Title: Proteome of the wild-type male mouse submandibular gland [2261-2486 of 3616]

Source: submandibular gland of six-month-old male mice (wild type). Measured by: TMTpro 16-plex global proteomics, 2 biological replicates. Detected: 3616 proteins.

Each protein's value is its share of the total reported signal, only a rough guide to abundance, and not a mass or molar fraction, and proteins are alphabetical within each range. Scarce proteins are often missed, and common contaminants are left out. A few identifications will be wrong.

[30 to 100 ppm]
* Abat – 4-aminobutyrate aminotransferase, mitochondrial [P61922]
* Adprh – ADP-ribosylhydrolase ARH1 [P54923]
* Agfg1 – Arf-GAP domain and FG repeat-containing protein 1 [Q8K2K6]
* Aprt – Adenine phosphoribosyltransferase [P08030]
* Arfrp1 – ADP-ribosylation factor-related protein 1 [Q8BXL7]
* Arhgef7 – Rho guanine nucleotide exchange factor 7 [Q9ES28]
* Arl2 – ADP-ribosylation factor-like protein 2 [Q9D0J4]
* Arpin – Arpin [Q9D0A3]
* Atad1 – Outer mitochondrial transmembrane helix translocase [Q9D5T0]
* Atg5 – Autophagy protein 5 [Q99J83]
* Atp6v0a2 – V-type proton ATPase 116 kDa subunit a 2 [P15920]
* Bckdhb – 2-oxoisovalerate dehydrogenase subunit beta, mitochondrial [Q6P3A8]
* Bhlha15 – Class A basic helix-loop-helix protein 15 [Q9QYC3]
* Bola1 – BolA-like protein 1 [Q9D8S9]
* Cc2d1b – Coiled-coil and C2 domain-containing protein 1B [Q8BRN9]
* Ccdc43 – Coiled-coil domain-containing protein 43 [Q9CR29]
* Cd9 – CD9 antigen [P40240]
* Cdipt – CDP-diacylglycerol--inositol 3-phosphatidyltransferase [Q8VDP6]
* Cdv3 – Protein CDV3 [Q4VAA2]
* Cfi – Complement factor I [Q61129]
* Chordc1 – Cysteine and histidine-rich domain-containing protein 1 [Q9D1P4]
* Col5a2 – Collagen alpha-2(V) chain [Q3U962]
* Commd3 – COMM domain-containing protein 3 [Q63829]
* Comtd1 – Catechol O-methyltransferase domain-containing protein 1 [Q8BIG7]
* Cops5 – COP9 signalosome complex subunit 5 [O35864]
* Ctsf – Cathepsin F [Q9R013]
* Ctsh – Pro-cathepsin H [P49935]
* Cux1 – Protein CASP [P70403]
* Cwc15 – Spliceosome-associated protein CWC15 homolog [Q9JHS9]
* Dctn6 – Dynactin subunit 6 [Q9WUB4]
* Dera – Deoxyribose-phosphate aldolase [Q91YP3]
* Dgat1 – Diacylglycerol O-acyltransferase 1 [Q9Z2A7]
* Dhcr7 – 7-dehydrocholesterol reductase [O88455]
* Dhrs7b – Dehydrogenase/reductase SDR family member 7B [Q99J47]
* Dhx29 – ATP-dependent RNA helicase DHX29 [Q6PGC1]
* Dhx30 – ATP-dependent RNA helicase DHX30 [Q99PU8]
* Dido1 – Death-inducer obliterator 1 [Q8C9B9]
* Dnajb1 – DnaJ homolog subfamily B member 1 [Q9QYJ3]
* Dnajb6 – DnaJ homolog subfamily B member 6 [O54946]
* Dnajc25 – DnaJ homolog subfamily C member 25 [A2ALW5]
* Dnajc5 – DnaJ homolog subfamily C member 5 [P60904]
* Dtna – Dystrobrevin alpha [Q9D2N4]
* Eefsec – Selenocysteine-specific elongation factor [Q9JHW4]
* Eipr1 – EARP and GARP complex-interacting protein 1 [Q8K0G5]
* Elp1 – Elongator complex protein 1 [Q7TT37]
* Emc3 – ER membrane protein complex subunit 3 [Q99KI3]
* Ethe1 – Persulfide dioxygenase ETHE1, mitochondrial [Q9DCM0]
* Exoc2 – Exocyst complex component 2 [Q9D4H1]
* Fabp3 – Fatty acid-binding protein, heart [P11404]
* Fahd1 – Oxaloacetate tautomerase FAHD1, mitochondrial [Q8R0F8]
* Fam136a – Protein FAM136A [Q9CR98]
* Fam83h – Protein FAM83H [Q148V8]
* Fdx1 – Adrenodoxin, mitochondrial [P46656]
* Fhip2a – FHF complex subunit HOOK interacting protein 2A [Q8CDM8]
* Fkbp8 – Peptidyl-prolyl cis-trans isomerase FKBP8 [O35465]
* Fnbp1l – Formin-binding protein 1-like [Q8K012]
* G3bp1 – Ras GTPase-activating protein-binding protein 1 [P97855]
* Gclm – Glutamate--cysteine ligase regulatory subunit [O09172]
* Gmpr2 – GMP reductase 2 [Q99L27]
* Gnao1 – Guanine nucleotide-binding protein G(o) subunit alpha [P18872]
* Gnl1 – Guanine nucleotide-binding protein-like 1 [P36916]
* Gnmt – Glycine N-methyltransferase [Q9QXF8]
* Gorasp1 – Golgi reassembly-stacking protein 1 [Q91X51]
* Hdgfl2 – Hepatoma-derived growth factor-related protein 2 [Q3UMU9]
* Hectd1 – E3 ubiquitin-protein ligase HECTD1 [Q69ZR2]
* Ica1 – Islet cell autoantigen 1 [P97411]
* Ier3ip1 – Immediate early response 3-interacting protein 1 [Q9CR20]
* Ifi35 – Interferon-induced 35 kDa protein homolog [Q9D8C4]
* Ints1 – Integrator complex subunit 1 [Q6P4S8]
* Ipo9 – Importin-9 [Q91YE6]
* Isca2 – Iron-sulfur cluster assembly 2 homolog, mitochondrial [Q9DCB8]
* Iscu – Iron-sulfur cluster assembly enzyme ISCU [Q9D7P6]
* Itch – E3 ubiquitin-protein ligase Itchy [Q8C863]
* Jchain – Immunoglobulin J chain [P01592]
* Kdsr – 3-ketodihydrosphingosine reductase [Q6GV12]
* Kif13a – Kinesin-like protein KIF13A [Q9EQW7]
* L1cam – Neural cell adhesion molecule L1 [P11627]
* L2hgdh – L-2-hydroxyglutarate dehydrogenase, mitochondrial [Q91YP0]
* Lamtor3 – Ragulator complex protein LAMTOR3 [O88653]
* Larp4b – La-related protein 4B [Q6A0A2]
* Lgals3bp – Galectin-3-binding protein [Q07797]
* Lhpp – Phospholysine phosphohistidine inorganic pyrophosphate phosphatase [Q9D7I5]
* Lmbrd2 – G-protein coupled receptor-associated protein LMBRD2 [Q8C561]
* Lyplal1 – Lysophospholipase-like protein 1 [Q3UFF7]
* Lzic – Protein LZIC [Q8K3C3]
* Magi1 – Membrane-associated guanylate kinase, WW and PDZ domain-containing protein 1 [Q6RHR9]
* Map2k1 – Dual specificity mitogen-activated protein kinase kinase 1 [P31938]
* Mboat7 – Membrane-bound acylglycerophosphatidylinositol O-acyltransferase MBOAT7 [Q8CHK3]
* Mcat – Malonyl-CoA-acyl carrier protein transacylase, mitochondrial [Q8R3F5]
* Mgat1 – Alpha-1,3-mannosyl-glycoprotein 2-beta-N-acetylglucosaminyltransferase [P27808]
* Mien1 – Migration and invasion enhancer 1 [Q9CQ86]
* Mindy1 – Ubiquitin carboxyl-terminal hydrolase MINDY-1 [Q76LS9]
* Mmaa – Methylmalonic aciduria type A homolog, mitochondrial [Q8C7H1]
* Mrpl11 – Large ribosomal subunit protein uL11m [Q9CQF0]
* Mrpl39 – Large ribosomal subunit protein mL39 [Q9JKF7]
* Mrps31 – Small ribosomal subunit protein mS31 [Q61733]
* Mtmr10 – Myotubularin-related protein 10 [Q7TPM9]
* Mtmr2 – Phosphatidylinositol-3,5-bisphosphate 3-phosphatase MTMR2 [Q9Z2D1]
* Myo5b – Unconventional myosin-Vb [P21271]
* Ncln – BOS complex subunit NCLN [Q8VCM8]
* Ndrg3 – Protein NDRG3 [Q9QYF9]
* Ndufb2 – NADH dehydrogenase [ubiquinone] 1 beta subcomplex subunit 2, mitochondrial [Q9CPU2]
* Nectin2 – Nectin-2 [P32507]
* Nemf – Ribosome quality control complex subunit NEMF [Q8CCP0]
* Nme3 – Nucleoside diphosphate kinase 3 [Q9WV85]
* Nmral1 – NmrA-like family domain-containing protein 1 [Q8K2T1]
* Nrdc – Nardilysin [Q8BHG1]
* Nt5c3b – 7-methylguanosine phosphate-specific 5'-nucleotidase [Q3UFY7]
* Nub1 – NEDD8 ultimate buster 1 [P54729]
* Nudcd2 – NudC domain-containing protein 2 [Q9CQ48]
* Nudt19 – Acyl-coenzyme A diphosphatase NUDT19 [P11930]
* Nup214 – Nuclear pore complex protein Nup214 [Q80U93]
* Nup54 – Nuclear pore complex protein Nup54 [Q8BTS4]
* Oard1 – ADP-ribose glycohydrolase OARD1 [Q8R5F3]
* Oxsm – 3-oxoacyl-[acyl-carrier-protein] synthase, mitochondrial [Q9D404]
* Pbdc1 – Protein PBDC1 [Q9D0B6]
* Pbx1 – Pre-B-cell leukemia transcription factor 1 [P41778]
* Pde4dip – Myomegalin [Q80YT7]
* Pdpr – Pyruvate dehydrogenase phosphatase regulatory subunit, mitochondrial [Q7TSQ8]
* Pfdn5 – Prefoldin subunit 5 [Q9WU28]
* Pin4 – Peptidyl-prolyl cis-trans isomerase NIMA-interacting 4 [Q9CWW6]
* Pkn1 – Serine/threonine-protein kinase N1 [P70268]
* Pnn – Pinin [O35691]
* Polr2b – DNA-directed RNA polymerase II subunit RPB2 [Q8CFI7]
* Polr2e – DNA-directed RNA polymerases I, II, and III subunit RPABC1 [Q80UW8]
* Pon2 – Serum paraoxonase/arylesterase 2 [Q62086]
* Ppfibp2 – Liprin-beta-2 [O35711]
* Ppih – Peptidyl-prolyl cis-trans isomerase H [Q9D868]
* Ppil1 – Peptidyl-prolyl cis-trans isomerase-like 1 [Q9D0W5]
* Ppme1 – Protein phosphatase methylesterase 1 [Q8BVQ5]
* Ppp2r5a – Serine/threonine-protein phosphatase 2A 56 kDa regulatory subunit alpha isoform [Q6PD03]
* Prorsd1 – Prolyl-tRNA synthetase associated domain-containing protein 1 [Q9D820]
* Psmd10 – 26S proteasome non-ATPase regulatory subunit 10 [Q9Z2X2]
* Psmd9 – 26S proteasome non-ATPase regulatory subunit 9 [Q9CR00]
* Ptpn23 – Tyrosine-protein phosphatase non-receptor type 23 [Q6PB44]
* Pygm – Glycogen phosphorylase, muscle form [Q9WUB3]
* Rab21 – Ras-related protein Rab-21 [P35282]
* Rap1gap2 – Rap1 GTPase-activating protein 2 [Q5SVL6]
* Rap2b – Ras-related protein Rap-2b [P61226]
* Rasef – Ras and EF-hand domain-containing protein homolog [Q5RI75]
* Rbm10 – RNA-binding protein 10 [Q99KG3]
* Rbm17 – Splicing factor 45 [Q8JZX4]
* Rbx1 – E3 ubiquitin-protein ligase RBX1 [P62878]
* Rcor1 – REST corepressor 1 [Q8CFE3]
* Rdh14 – Retinol dehydrogenase 14 [Q9ERI6]
* Reps1 – RalBP1-associated Eps domain-containing protein 1 [O54916]
* Ric8a – Chaperone Ric-8A [Q3TIR3]
* Rpl22l1 – Ribosomal protein eL22-like 1 [Q9D7S7]
* Scarb2 – Lysosome membrane protein 2 [O35114]
* Scly – Selenocysteine lyase [Q9JLI6]
* Scyl2 – SCY1-like protein 2 [Q8CFE4]
* Sdf2 – Stromal cell-derived factor 2 [Q9DCT5]
* Serpina6 – Corticosteroid-binding globulin [Q06770]
* Slc25a10 – Mitochondrial dicarboxylate carrier [Q9QZD8]
* Slc29a1 – Equilibrative nucleoside transporter 1 [Q9JIM1]
* Slc38a10 – Solute carrier family 38 member 10 [Q5I012]
* Smarcb1 – SWI/SNF-related matrix-associated actin-dependent regulator of chromatin subfamily B member 1 [Q9Z0H3]
* Smpdl3a – Cyclic GMP-AMP phosphodiesterase SMPDL3A [P70158]
* Snap29 – Synaptosomal-associated protein 29 [Q9ERB0]
* Snapin – SNARE-associated protein Snapin [Q9Z266]
* Snw1 – SNW domain-containing protein 1 [Q9CSN1]
* Snx1 – Sorting nexin-1 [Q9WV80]
* Soat1 – Sterol O-acyltransferase 1 [Q61263]
* Sort1 – Sortilin [Q6PHU5]
* Spart – Spartin [Q8R1X6]
* Spta1 – Spectrin alpha chain, erythrocytic 1 [P08032]
* Ssbp1 – Single-stranded DNA-binding protein, mitochondrial [Q9CYR0]
* Stag1 – Cohesin subunit SA-1 [Q9D3E6]
* Stam – Signal transducing adapter molecule 1 [P70297]
* Steap4 – Metalloreductase STEAP4 [Q923B6]
* Stk25 – Serine/threonine-protein kinase 25 [Q9Z2W1]
* Stk3 – Serine/threonine-protein kinase 3 [Q9JI10]
* Stk38 – Serine/threonine-protein kinase 38 [Q91VJ4]
* Stk38l – Serine/threonine-protein kinase 38-like [Q7TSE6]
* Strn – Striatin [O55106]
* Stx16 – Syntaxin-16 [Q8BVI5]
* Stx18 – Syntaxin-18 [Q8VDS8]
* Sun2 – SUN domain-containing protein 2 [Q8BJS4]
* Sympk – Symplekin [Q80X82]
* Tap1 – Antigen peptide transporter 1 [P21958]
* Tbc1d22a – TBC1 domain family member 22A [Q8R5A6]
* Tfam – Transcription factor A, mitochondrial [P40630]
* Thumpd1 – THUMP domain-containing protein 1 [Q99J36]
* Tmem11 – Transmembrane protein 11, mitochondrial [Q8BK08]
* Tmem115 – Transmembrane protein 115 [Q9WUH1]
* Tmem120a – Transmembrane protein 120A [Q8C1E7]
* Tmem30a – Cell cycle control protein 50A [Q8VEK0]
* Tppp – Tubulin polymerization-promoting protein [Q7TQD2]
* Triap1 – TP53-regulated inhibitor of apoptosis 1 [Q9D8Z2]
* Trim29 – Tripartite motif-containing protein 29 [Q8R2Q0]
* Trip10 – Cdc42-interacting protein 4 [Q8CJ53]
* Tsnax – Translin-associated protein X [Q9QZE7]
* Ube2k – Ubiquitin-conjugating enzyme E2 K [P61087]
* Ube4a – Ubiquitin conjugation factor E4 A [E9Q735]
* Ubtd1 – Ubiquitin domain-containing protein 1 [Q91WB7]
* Umps – Uridine 5'-monophosphate synthase [P13439]
* Unc119b – Protein unc-119 homolog B [Q8C4B4]
* Uros – Uroporphyrinogen-III synthase [P51163]
* Vps51 – Vacuolar protein sorting-associated protein 51 homolog [Q3UVL4]
* Vrk1 – Serine/threonine-protein kinase VRK1 [Q80X41]
* Wbp2 – WW domain-binding protein 2 [P97765]
* Wdr11 – WD repeat-containing protein 11 [Q8K1X1]
* Wipi2 – WD repeat domain phosphoinositide-interacting protein 2 [Q80W47]
* Xrcc5 – X-ray repair cross-complementing protein 5 [P27641]
* Yars2 – Tyrosine--tRNA ligase, mitochondrial [Q8BYL4]
* Yipf3 – Protein YIPF3 [Q3UDR8]
* Znf207 – BUB3-interacting and GLEBS motif-containing protein ZNF207 [Q9JMD0]
* Zpr1 – Zinc finger protein ZPR1 [Q62384]

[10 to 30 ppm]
* Cops7a – COP9 signalosome complex subunit 7a [Q9CZ04]
* Coq6 – Ubiquinone biosynthesis monooxygenase COQ6, mitochondrial [Q8R1S0]
* Dctn4 – Dynactin subunit 4 [Q8CBY8]
* Erap1 – Endoplasmic reticulum aminopeptidase 1 [Q9EQH2]
* Fmo1 – Flavin-containing monooxygenase 1 [P50285]
* Herpud1 – Homocysteine-responsive endoplasmic reticulum-resident ubiquitin-like domain member 1 protein [Q9JJK5]
* Insr – Insulin receptor [P15208]
* Mrps11 – Small ribosomal subunit protein uS11m [Q9DCA2]
* Plcb3 – 1-phosphatidylinositol 4,5-bisphosphate phosphodiesterase beta-3 [P51432]
* Pmpcb – Mitochondrial-processing peptidase subunit beta [Q9CXT8]
* Psme3ip1 – PSME3-interacting protein [Q91WE2]
* Ptcd3 – Small ribosomal subunit protein mS39 [Q14C51]
* Rusf1 – RUS family member 1 [Q91W34]
* Snrpa – U1 small nuclear ribonucleoprotein A [Q62189]
* Vps52 – Vacuolar protein sorting-associated protein 52 homolog [Q8C754]
* Vps53 – Vacuolar protein sorting-associated protein 53 homolog [Q8CCB4]
* Vti1b – Vesicle transport through interaction with t-SNAREs homolog 1B [O88384]
* Znf629 – Zinc finger protein 629 [Q6A085]